== 2-Hydroxyhippuric acid ==

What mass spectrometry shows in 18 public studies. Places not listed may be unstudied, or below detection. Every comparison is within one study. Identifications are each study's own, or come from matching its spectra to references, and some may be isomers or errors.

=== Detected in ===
blood plasma (Homo sapiens) | 3 studies
urine (Homo sapiens) | 3 studies
whole animal (Aphaenogaster picea) | 1 study
uterine fluid (Bos taurus) | 1 study
blood serum (Canis lupus familiaris) | 1 study
liver (Homo sapiens) | 1 study
breast milk (Homo sapiens) | 1 study
intestinal lumen (Homo sapiens) | 1 study
stool (Homo sapiens) | 1 study
blood serum (Homo sapiens) | 1 study
kidney (Homo sapiens) | 1 study
blood serum (Mus musculus with Citrobacter portucalensis) | 1 study
urine (Mus musculus) | 1 study
urine (Mus musculus with Bacteroides thetaiotaomicron with Collinsella aerofaciens with Eubacterium rectale with Parabacteroides distasonis with Edwardsiella tarda) | 1 study
urine (Mus musculus with Bacteroides thetaiotaomicron with Collinsella aerofaciens with Eubacterium rectale with Parabacteroides distasonis with Edwardsiella tarda with Clostridium sporogenes) | 1 study
urine (Mus musculus with Bacteroides thetaiotaomicron) | 1 study
urine (Mus musculus with Clostridium sporogenes) | 1 study
urine (Mus musculus with Anaerostipes sp.) | 1 study
urine (Mus musculus with Citrobacter portucalensis) | 1 study
liver (Mus musculus) | 1 study
urine (Rattus norvegicus) | 1 study

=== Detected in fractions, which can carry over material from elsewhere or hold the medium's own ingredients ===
breast milk, fat fraction (Homo sapiens) | 1 study
breast milk, skim fraction (Homo sapiens) | 1 study

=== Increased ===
blood plasma of healthy young women | cranberry juice vs baseline | 4.1× (n=17)
blood plasma of healthy young women | cranberry juice vs apple juice | 3.6× (n=17)

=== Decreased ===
serum of patients tested for SARS-CoV-2 | severe COVID-19 vs SARS-CoV-2 negative | 2.6× (n=15)
serum of female C57BL/6J mice bearing subcutaneous tumors | low-fiber purified diet vs chow, both with anti-PD-1 | 2× (n=8)

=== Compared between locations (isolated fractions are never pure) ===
Homo sapiens | ccRCC tumour vs adjacent normal kidney, both sampled intraoperatively in vivo | 18× lower (n=5)